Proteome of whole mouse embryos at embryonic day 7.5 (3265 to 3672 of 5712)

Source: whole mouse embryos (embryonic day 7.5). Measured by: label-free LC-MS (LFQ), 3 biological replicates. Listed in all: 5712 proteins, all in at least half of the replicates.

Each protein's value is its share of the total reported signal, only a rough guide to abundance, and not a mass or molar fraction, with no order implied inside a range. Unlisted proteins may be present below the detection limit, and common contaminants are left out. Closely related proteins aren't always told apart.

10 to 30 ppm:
• Aacs (Acetoacetyl-CoA synthetase)
• Aass (Alpha-aminoadipic semialdehyde synthase, mitochondrial)
• Abi2 (Abl interactor 2)
• Abitram (Protein Abitram)
• Abl2 (Tyrosine-protein kinase ABL2)
• Abraxas2 (BRISC complex subunit Abraxas 2)
• Acbd6 (Acyl-CoA-binding domain-containing protein 6)
• Actr10 (Actin-related protein 10)
• Actr5 (Actin-related protein 5)
• Acyp1 (Acylphosphatase-1)
• Adam10 (Disintegrin and metalloproteinase domain-containing protein 10)
• Adnp2 (Activity-dependent neuroprotector homeobox protein 2)
• Agpat4 (1-acyl-sn-glycerol-3-phosphate acyltransferase delta)
• Ajuba (LIM domain-containing protein ajuba)
• Aldh3a2 (Aldehyde dehydrogenase family 3 member A2)
• Alkbh5 (RNA demethylase ALKBH5)
• Ankmy2 (Ankyrin repeat and MYND domain-containing protein 2)
• Anpep (Aminopeptidase N)
• Aoc1 (Diamine oxidase [copper-containing])
• Ap3s1 (AP-3 complex subunit sigma-1)
• Arfgef2 (Brefeldin A-inhibited guanine nucleotide-exchange protein 2)
• Arl6ip5 (PRA1 family protein 3)
• Arln (Sarcoplasmic/endoplasmic reticulum calcium ATPase regulator ARLN)
• Armt1 (Damage-control phosphatase ARMT1)
• Arrb2 (Beta-arrestin-2)
• Ascc2 (Activating signal cointegrator 1 complex subunit 2)
• Asf1b (Histone chaperone ASF1B)
• Asrgl1 (Isoaspartyl peptidase/L-asparaginase)
• Atad2b (ATPase family, AAA domain containing 2B)
• Atp6ap1 (V-type proton ATPase subunit S1)
• Bcas3 (BCAS3 microtubule associated cell migration factor)
• Brd7 (Bromodomain-containing protein 7)
• Bri3bp (BRI3-binding protein)
• Brox (BRO1 domain-containing protein BROX)
• Bub1 (Mitotic checkpoint serine/threonine-protein kinase BUB1)
• Ca7 (Carbonic anhydrase 7)
• Camk2g (Calcium/calmodulin-dependent protein kinase type II subunit gamma)
• Casp6 (Caspase-6)
• Cbfb (Core-binding factor subunit beta)
• Cbs (Cystathionine beta-synthase)
• Ccdc50 (Coiled-coil domain-containing protein 50)
• Ccnt1 (Cyclin-T1)
• Cdc20 (Cell division cycle protein 20 homolog)
• Cdk2ap1 (Cyclin-dependent kinase 2-associated protein 1)
• Cdk5 (Cyclin-dependent kinase 5)
• Cdk5rap2 (CDK5 regulatory subunit-associated protein 2)
• Cep170 (Centrosomal protein of 170 kDa)
• Cep43 (Centrosomal protein 43)
• Cers2 (Ceramide synthase 2)
• Chmp5 (Charged multivesicular body protein 5)
• Chp1 (Calcineurin B homologous protein 1)
• Ckap2 (Cytoskeleton-associated protein 2)
• Clcn5 (H(+)/Cl(-) exchange transporter 5)
• Clp1 (Polyribonucleotide 5'-hydroxyl-kinase Clp1)
• Cmas (N-acylneuraminate cytidylyltransferase)
• Cnpy4 (Protein canopy homolog 4)
• Coa3 (Cytochrome c oxidase assembly factor 3 homolog, mitochondrial)
• Coasy (Bifunctional coenzyme A synthase)
• Cobll1 (Cordon-bleu protein-like 1)
• Commd1 (COMM domain-containing protein 1)
• Commd10 (COMM domain-containing protein 10)
• Commd4 (COMM domain-containing protein 4)
• Crebbp (Histone lysine acetyltransferase CREBBP)
• Cript (Cysteine-rich PDZ-binding protein)
• Ctu2 (Cytoplasmic tRNA 2-thiolation protein 2)
• Cwf19l2 (CWF19-like protein 2)
• Cxxc1 (CXXC-type zinc finger protein 1)
• Dag1 (Dystroglycan 1)
• Dbr1 (Lariat debranching enzyme)
• Dctd (Deoxycytidylate deaminase)
• Dctn5 (Dynactin subunit 5)
• Dcun1d5 (DCN1-like protein 5)
• Ddx55 (ATP-dependent RNA helicase DDX55)
• Dgcr8 (Microprocessor complex subunit DGCR8)
• Dhcr7 (7-dehydrocholesterol reductase)
• Dhx40 (Probable ATP-dependent RNA helicase DHX40)
• Dmap1 (DNA methyltransferase 1-associated protein 1)
• Dnajb12 (DnaJ homolog subfamily B member 12)
• Dnajc19 (Mitochondrial import inner membrane translocase subunit TIM14)
• Dnajc21 (DnaJ homolog subfamily C member 21)
• Dpm3 (Dolichol-phosphate mannosyltransferase subunit 3)
• Dpp9 (Dipeptidyl peptidase 9)
• Drap1 (Dr1-associated corepressor)
• Dvl2 (Segment polarity protein dishevelled homolog DVL-2)
• Dynll2 (Dynein light chain 2, cytoplasmic)
• Dyrk1a (Dual specificity tyrosine-phosphorylation-regulated kinase 1A)
• E2f4 (Transcription factor E2F4)
• Edrf1 (Erythroid differentiation-related factor 1)
• Ehhadh (Peroxisomal bifunctional enzyme)
• Eif4enif1 (Eukaryotic translation initiation factor 4E transporter)
• Eipr1 (EARP and GARP complex-interacting protein 1)
• Elf2 (E74-like factor 2)
• Elmo1 (Engulfment and cell motility protein 1)
• Eloa (Elongin-A)
• Emc7 (Endoplasmic reticulum membrane protein complex subunit 7)
• Eml1 (Echinoderm microtubule-associated protein-like 1)
• Epm2aip1 (EPM2A-interacting protein 1)
• Eps15 (Epidermal growth factor receptor substrate 15)
• Eral1 (GTPase Era, mitochondrial)
• Ercc3 (General transcription and DNA repair factor IIH helicase/translocase subunit XPB)
• Esyt2 (Extended synaptotagmin-2)
• Exoc2 (Exocyst complex component 2)
• Exoc4 (Exocyst complex component 4)
• Exoc5 (Exocyst complex component 5)
• Exoc8 (Exocyst complex component 8)
• Fam193a (Protein FAM193A)
• Fam91a1 (Protein FAM91A1)
• Fancd2 (Fanconi anemia group D2 protein homolog)
• Fastkd2 (FAST kinase domain-containing protein 2, mitochondrial)
• Fastkd5 (FAST kinase domain-containing protein 5, mitochondrial)
• Fbxl19 (F-box/LRR-repeat protein 19)
• Fntb (Protein farnesyltransferase subunit beta)
• Foxk1 (Forkhead box protein K1)
• Fxn (Frataxin, mitochondrial)
• Fzd7 (Frizzled-7)
• Galk2 (N-acetylgalactosamine kinase)
• Galnt1 (Polypeptide N-acetylgalactosaminyltransferase 1)
• Gatad1 (GATA zinc finger domain-containing protein 1)
• Gemin2 (Gem-associated protein 2)
• Gemin6 (Gem-associated protein 6)
• Gga1 (ADP-ribosylation factor-binding protein GGA1)
• Ggct (Gamma-glutamylcyclotransferase)
• Ghitm (Growth hormone-inducible transmembrane protein)
• Gins1 (DNA replication complex GINS protein PSF1)
• Gipc1 (PDZ domain-containing protein GIPC1)
• Gls (Glutaminase kidney isoform, mitochondrial)
• Gltp (Glycolipid transfer protein)
• Gmppa (Mannose-1-phosphate guanylyltransferase regulatory subunit alpha)
• Gmpr2 (GMP reductase 2)
• Gna13 (Guanine nucleotide-binding protein subunit alpha-13)
• Gng3 (Guanine nucleotide-binding protein G(I)/G(S)/G(O) subunit gamma-3)
• Golga2 (Golgin subfamily A member 2)
• Gpaa1 (GPI-anchor transamidase component GPAA1)
• Gpatch4 (G patch domain-containing protein 4)
• Gss (Glutathione synthetase)
• Gtf2h1 (General transcription factor IIH subunit 1)
• H2ax (Histone H2AX)
• Haus1 (HAUS augmin-like complex subunit 1)
• Haus3 (HAUS augmin-like complex subunit 3)
• Hdac3 (Histone deacetylase 3)
• Hddc2 (5'-deoxynucleotidase HDDC2)
• Heatr6 (HEAT repeat-containing protein 6)
• Hexim1 (Protein HEXIM1)
• Hikeshi (Protein Hikeshi)
• Hook3 (Protein Hook homolog 3)
• Hspa13 (Heat shock 70 kDa protein 13)
• Ier3ip1 (Immediate early response 3-interacting protein 1)
• Ifi30 (Gamma-interferon-inducible lysosomal thiol reductase)
• Ighg1 (Ig gamma-1 chain C region secreted form)
• Igkv6-15 (Immunoglobulin kappa variable 6-15)
• Impa2 (Inositol monophosphatase 2)
• Impact (Protein IMPACT)
• Iqcb1 (IQ calmodulin-binding motif-containing protein 1)
• Iqgap3 (IQ motif containing GTPase activating protein 3)
• Jam3 (Junctional adhesion molecule C)
• Jarid2 (Protein Jumonji)
• Kank1 (KN motif and ankyrin repeat domains 1)
• Kdm6a (Lysine-specific demethylase 6A)
• Kif1b (Kinesin-like protein KIF1B)
• Kif5c (Kinesin heavy chain isoform 5C)
• Kifbp (KIF-binding protein)
• Kin (DNA/RNA-binding protein KIN17)
• Klhl22 (Kelch-like protein 22)
• Kmt2b (Histone-lysine N-methyltransferase 2B)
• Kmt2d (Histone-lysine N-methyltransferase 2D)
• Lars2 (Probable leucine--tRNA ligase, mitochondrial)
• Lef1 (Lymphoid enhancer-binding factor 1)
• Leng8 (Leukocyte receptor cluster member 8 homolog)
• Lpp (Lipoma-preferred partner homolog)
• Lrrc41 (Leucine-rich repeat-containing protein 41)
• Ly75 (Lymphocyte antigen 75)
• Map2k3 (Dual specificity mitogen-activated protein kinase kinase 3)
• Map4k5 (Mitogen-activated protein kinase kinase kinase kinase 5)
• Mapkapk2 (MAP kinase-activated protein kinase 2)
• Mark3 (MAP/microtubule affinity-regulating kinase 3)
• Masp1 (Mannan-binding lectin serine protease 1)
• Max (Protein max)
• Mcrip1 (Mapk-regulated corepressor-interacting protein 1)
• Mea1 (Male-enhanced antigen 1)
• Mecr (Enoyl-[acyl-carrier-protein] reductase, mitochondrial)
• Med12 (Mediator of RNA polymerase II transcription subunit 12)
• Med14 (Mediator of RNA polymerase II transcription subunit 14)
• Med16 (Mediator of RNA polymerase II transcription subunit 16)
• Med20 (Mediator of RNA polymerase II transcription subunit 20)
• Med24 (Mediator of RNA polymerase II transcription subunit 24)
• Mettl1 (tRNA (guanine-N(7)-)-methyltransferase)
• Mfsd10 (Major facilitator superfamily domain-containing protein 10)
• Minpp1 (Multiple inositol polyphosphate phosphatase 1)
• Mrpl16 (Large ribosomal subunit protein uL16m)
• Mrpl38 (Large ribosomal subunit protein mL38)
• Mrpl44 (Large ribosomal subunit protein mL44)
• Mrpl58 (Large ribosomal subunit protein mL62)
• Mrps15 (Small ribosomal subunit protein uS15m)
• Mrps18b (Small ribosomal subunit protein mS40)
• Mrps34 (Small ribosomal subunit protein mS34)
• Msra (Mitochondrial peptide methionine sulfoxide reductase)
• Mtcl1 (Microtubule cross-linking factor 1)
• Mtf2 (Metal-response element-binding transcription factor 2)
• Mtmr3 (Phosphatidylinositol-3,5-bisphosphate 3-phosphatase MTMR3)
• Mtmr7 (Phosphatidylinositol-3-phosphate phosphatase MTMR7)
• Mtnd1 (NADH-ubiquinone oxidoreductase chain 1)
• Mtpap (Poly(A) RNA polymerase, mitochondrial)
• Myadm (Myeloid-associated differentiation marker)
• Mycbp2 (E3 ubiquitin-protein ligase MYCBP2)
• N4bp2 (NEDD4-binding protein 2-like 2)
• Naa30 (N-alpha-acetyltransferase 30)
• Nacad (NAC-alpha domain-containing protein 1)
• Nbas (Neuroblastoma amplified sequence)
• Nbn (Nibrin)
• Nde1 (Nuclear distribution protein nudE homolog 1)
• Ndrg3 (Protein NDRG3)
• Ndufa5 (NADH dehydrogenase [ubiquinone] 1 alpha subcomplex subunit 5)
• Ndufaf2 (NADH dehydrogenase [ubiquinone] 1 alpha subcomplex assembly factor 2)
• Ndufaf7 (Protein arginine methyltransferase NDUFAF7, mitochondrial)
• Ndufb5 (NADH dehydrogenase [ubiquinone] 1 beta subcomplex subunit 5, mitochondrial)
• Ndufb6 (NADH dehydrogenase [ubiquinone] 1 beta subcomplex subunit 6)
• Ndufb7 (NADH dehydrogenase [ubiquinone] 1 beta subcomplex subunit 7)
• Ndufs5 (NADH dehydrogenase [ubiquinone] iron-sulfur protein 5)
• Nek7 (Serine/threonine-protein kinase Nek7)
• Nfkb1 (Nuclear factor NF-kappa-B p105 subunit)
• Nhlrc2 (NHL repeat-containing protein 2)
• Nit1 (Deaminated glutathione amidase)
• Nkrf (NF-kappa-B-repressing factor)
• Npepl1 (Probable aminopeptidase NPEPL1)
• Nptn (Neuroplastin)
• Nr6a1 (Nuclear receptor subfamily 6 group A member 1)
• Nrk (Nik-related protein kinase)
• Nsmce2 (E3 SUMO-protein ligase NSE2)
• Nt5c2 (Cytosolic purine 5'-nucleotidase)
• Nudt9 (ADP-ribose pyrophosphatase, mitochondrial)
• Obi1 (ORC ubiquitin ligase 1)
• Orc2 (Origin recognition complex subunit 2)
• Orc6 (Origin recognition complex subunit 6)
• Osbpl9 (Oxysterol-binding protein-related protein 9)
• Pacs1 (Phosphofurin acidic cluster sorting protein 1)
• Pafah1b2 (Platelet-activating factor acetylhydrolase IB subunit alpha2)
• Pard6b (Partitioning defective 6 homolog beta)
• Parp2 (Poly [ADP-ribose] polymerase 2)
• Patl1 (Protein PAT1 homolog 1)
• Patz1 (POZ (BTB) and AT hook-containing zinc finger 1)
• Pcf11 (Pre-mRNA cleavage complex 2 protein Pcf11)
• Pde5a (cGMP-specific 3',5'-cyclic phosphodiesterase)
• Pdia5 (Protein disulfide-isomerase A5)
• Pdk1 ([Pyruvate dehydrogenase (acetyl-transferring)] kinase isozyme 1, mitochondrial)
• Pdlim4 (PDZ and LIM domain protein 4)
• Pdss2 (All trans-polyprenyl-diphosphate synthase PDSS2)
• Pdxk (Pyridoxal kinase)
• Pex11b (Peroxisomal membrane protein 11B)
• Phc2 (Polyhomeotic-like protein 2)
• Phf3 (PHD finger protein 3)
• Phldb1 (Pleckstrin homology-like domain family B member 1)
• Pi4ka (Phosphatidylinositol 4-kinase alpha)
• Pik3c2a (Phosphatidylinositol 4-phosphate 3-kinase C2 domain-containing subunit alpha)
• Pisd (Phosphatidylserine decarboxylase proenzyme, mitochondrial)
• Pkn1 (Serine/threonine-protein kinase N1)
• Plbd2 (Putative phospholipase B-like 2)
• Plekha7 (Pleckstrin homology domain-containing family A member 7)
• Plxna1 (Plexin-A1)
• Plxnb1 (Plexin-B1)
• Pmf1 (Polyamine-modulated factor 1)
• Pmvk (Phosphomevalonate kinase)
• Poglut1 (Protein O-glucosyltransferase 1)
• Polb (DNA polymerase beta)
• Polr2j (DNA-directed RNA polymerase II subunit RPB11)
• Polr3d (DNA-directed RNA polymerase III subunit RPC4)
• Polr3f (DNA-directed RNA polymerase III subunit RPC6)
• Ppcs (Phosphopantothenate--cysteine ligase)
• Ppil3 (Peptidyl-prolyl cis-trans isomerase-like 3)
• Ppm1f (Protein phosphatase 1F)
• Ppp2r5a (Serine/threonine-protein phosphatase 2A 56 kDa regulatory subunit alpha isoform)
• Ppp3ca (Protein phosphatase 3 catalytic subunit alpha)
• Pqbp1 (Polyglutamine-binding protein 1)
• Prcc (Papillary Renal Cell carcinoma (Translocation-associated))
• Prex1 (Phosphatidylinositol 3,4,5-trisphosphate-dependent Rac exchanger 1 protein)
• Prkaa1 (5'-AMP-activated protein kinase catalytic subunit alpha-1)
• Prkag1 (5'-AMP-activated protein kinase subunit gamma-1)
• Prkar2b (cAMP-dependent protein kinase type II-beta regulatory subunit)
• Prmt7 (Protein arginine N-methyltransferase 7)
• Prorsd1 (Prolyl-tRNA synthetase associated domain-containing protein 1)
• Prpf39 (Pre-mRNA-processing factor 39)
• Psmf1 (Proteasome inhibitor PI31 subunit)
• Ptgfrn (Prostaglandin F2 receptor negative regulator)
• Pwwp3a (PWWP domain-containing DNA repair factor 3A)
• Q3TQI7 (Splicing factor C9orf78 homolog)
• Q6PIU9 (Uncharacterized protein FLJ45252 homolog)
• R3hcc1 (R3H and coiled-coil domain-containing protein 1)
• Rab34 (Ras-related protein Rab-34)
• Rab9a (Ras-related protein Rab-9A)
• Rabep2 (Rab GTPase-binding effector protein 2)
• Rabif (Guanine nucleotide exchange factor MSS4)
• Rabl2 (Rab-like protein 2A)
• Rad54l2 (Helicase ARIP4)
• Ranbp10 (Ran-binding protein 10)
• Rbbp9 (Serine hydrolase RBBP9)
• Rbms2 (RNA-binding motif, single-stranded-interacting protein 2)
• Rcbtb2 (RCC1 and BTB domain-containing protein 2)
• Rcn2 (Reticulocalbin-2)
• Rexo2 (Oligoribonuclease, mitochondrial)
• Rhot2 (Mitochondrial Rho GTPase 2)
• Rhox5 (Homeobox protein Rhox5)
• Rnf113a2 (Ring finger protein 113A2)
• Rngtt (mRNA-capping enzyme)
• Ror2 (Tyrosine-protein kinase transmembrane receptor ROR2)
• Rpp38 (Ribonuclease P protein subunit p38)
• Rpp40 (Ribonuclease P protein subunit p40)
• Rpusd2 (Pseudouridylate synthase RPUSD2)
• Rragc (Ras-related GTP-binding protein C)
• Rsl24d1 (Probable ribosome biogenesis protein RLP24)
• Rybp (RING1 and YY1-binding protein)
• Samd4b (Protein Smaug homolog 2)
• Sap30bp (SAP30-binding protein)
• Scamp2 (Secretory carrier-associated membrane protein 2)
• Sdhc (Succinate dehydrogenase cytochrome b560 subunit, mitochondrial)
• Sestd1 (SEC14 domain and spectrin repeat-containing protein 1)
• Setd2 (Histone-lysine N-methyltransferase SETD2)
• Sh3bgrl3 (SH3 domain-binding glutamic acid-rich-like protein 3)
• Sh3bp4 (SH3 domain-binding protein 4)
• Sinhcaf (SIN3-HDAC complex-associated factor)
• Ska3 (SKA complex subunit 3)
• Slc1a5 (Neutral amino acid transporter B(0))
• Slc25a20 (Mitochondrial carnitine/acylcarnitine carrier protein)
• Slc27a3 (Long-chain fatty acid transport protein 3)
• Smad3 (Mothers against decapentaplegic homolog 3)
• Smap1 (Stromal membrane-associated protein 1)
• Smarcc2 (SWI/SNF complex subunit SMARCC2)
• Smarcd2 (SWI/SNF-related matrix-associated actin-dependent regulator of chromatin subfamily D member 2)
• Smg6 (Telomerase-binding protein EST1A)
• Smg8 (Nonsense-mediated mRNA decay factor SMG8)
• Snip1 (Smad nuclear-interacting protein 1)
• Snx17 (Sorting nexin-17)
• Snx18 (Sorting nexin-18)
• Snx4 (Sorting nexin-4)
• Sos1 (Son of sevenless homolog 1)
• Sox3 (Transcription factor SOX-3)
• Sp1 (Transcription factor Sp1)
• Spag5 (Sperm-associated antigen 5)
• Sqstm1 (Sequestosome-1)
• Srcap (Snf2-related CREBBP activator protein)
• Srfbp1 (Serum response factor-binding protein 1)
• Srgap2 (SLIT-ROBO Rho GTPase-activating protein 2)
• Ss18 (Protein SSXT)
• Strip1 (Striatin-interacting protein 1)
• Sufu (Suppressor of fused homolog)
• Sun1 (SUN domain-containing protein 1)
• Surf2 (Surfeit locus protein 2)
• Suv39h1 (Histone-lysine N-methyltransferase SUV39H1)
• Synj2bp (Synaptojanin-2-binding protein)
• Tacc2 (Transforming acidic coiled-coil-containing protein 2)
• Taco1 (Translational activator of cytochrome c oxidase 1)
• Taf10 (Transcription initiation factor TFIID subunit 10)
• Taf7 (Transcription initiation factor TFIID subunit 7)
• Tbc1d1 (TBC1 domain family member 1)
• Tcf12 (Transcription factor 12)
• Tfb1m (Dimethyladenosine transferase 1, mitochondrial)
• Tgs1 (Trimethylguanosine synthase)
• Tigar (Fructose-2,6-bisphosphatase TIGAR)
• Tjap1 (Tight junction-associated protein 1)
• Tk1 (Thymidine kinase, cytosolic)
• Tmed1 (Transmembrane emp24 domain-containing protein 1)
• Tmem11 (Transmembrane protein 11, mitochondrial)
• Tmem126a (Transmembrane protein 126A)
• Tmtc3 (Protein O-mannosyl-transferase TMTC3)
• Tmx3 (Protein disulfide-isomerase TMX3)
• Toe1 (Target of EGR1 protein 1)
• Tomm20 (Mitochondrial import receptor subunit TOM20 homolog)
• Tp53bp2 (Apoptosis-stimulating of p53 protein 2)
• Tpp1 (Tripeptidyl-peptidase 1)
• Trappc5 (Trafficking protein particle complex subunit 5)
• Trim27 (Zinc finger protein RFP)
• Trio (Triple functional domain protein)
• Trip6 (Thyroid receptor-interacting protein 6)
• Trmt10c (tRNA methyltransferase 10 homolog C)
• Trmt5 (tRNA (guanine(37)-N(1))-methyltransferase)
• Trmt61a (tRNA (adenine(58)-N(1))-methyltransferase catalytic subunit TRMT61A)
• Trub1 (Pseudouridylate synthase TRUB1)
• Tsr2 (Pre-rRNA-processing protein TSR2 homolog)
• Tsr3 (18S rRNA aminocarboxypropyltransferase)
• Ttn (Titin)
• Tubb3 (Tubulin beta-3 chain)
• Tubb4a (Tubulin beta-4A chain)
• Tubgcp3 (Gamma-tubulin complex component 3)
• Tubgcp4 (Gamma-tubulin complex component 4)
• Txlng (Gamma-taxilin)
• Uap1 (UDP-N-acetylhexosamine pyrophosphorylase)
• Uba5 (Ubiquitin-like modifier-activating enzyme 5)
• Ubac2 (Ubiquitin-associated domain-containing protein 2)
• Ung (Uracil-DNA glycosylase)
• Usp16 (Ubiquitin carboxyl-terminal hydrolase 16)
• Usp34 (Ubiquitin carboxyl-terminal hydrolase 34)
• Usp36 (Ubiquitin carboxyl-terminal hydrolase 36)
• Vangl2 (Vang-like protein 2)
• Vma22 (Vacuolar ATPase assembly protein VMA22)
• Vps50 (Syndetin)
• Washc1 (WASH complex subunit 1)
• Washc2 (WASH complex subunit 2)
• Wdr26 (WD repeat-containing protein 26)
• Wdr45b (WD repeat domain phosphoinositide-interacting protein 3)
• Wdr55 (WD repeat-containing protein 55)
• Wdr7 (WD repeat-containing protein 7)
• Wdr76 (WD repeat-containing protein 76)
• Yeats2 (YEATS domain-containing protein 2)
• Znf219 (Zinc finger protein 219)
• Znf24 (Zinc finger protein 24)
• Znf330 (Zinc finger protein 330)
• Znf48 (Zinc finger protein 48)
• Znf568 (Zinc finger protein 568)
• Znf609 (Zinc finger protein 609)
• Znf771 (Zinc finger protein 771)